# PARVG, Parvin gamma in Sus scrofa

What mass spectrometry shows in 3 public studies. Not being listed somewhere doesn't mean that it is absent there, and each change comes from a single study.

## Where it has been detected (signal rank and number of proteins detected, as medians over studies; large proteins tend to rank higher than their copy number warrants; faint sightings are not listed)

peripheral blood mononuclear cells — no. 1100 of 2800 (1 study)
lung — no. 2800 of 6100 (1 study)
lung — no. 3000 of 4600 (1 study)